Title: Schizosaccharomyces pombe rrp14c (Ribosomal RNA-processing protein 14-C)

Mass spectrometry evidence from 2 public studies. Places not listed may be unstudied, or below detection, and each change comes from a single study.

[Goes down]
• phosphate-free medium for 4 h vs before starvation, in Schizosaccharomyces pombe whole-cell lysates: 1.8-fold
• phosphate-free medium for 8 h vs before starvation, in Schizosaccharomyces pombe whole-cell lysates: 2.7-fold
• phosphate-free medium for 12 h vs before starvation, in Schizosaccharomyces pombe whole-cell lysates: 3.1-fold
• phosphate-free medium for 24 h vs before starvation, in Schizosaccharomyces pombe whole-cell lysates: 3.2-fold
• phosphate starvation for 12 h vs phosphate-replete medium, in culture medium of Schizosaccharomyces pombe cells grown in defined synthetic medium for 12 h: 2.5-fold (n=3)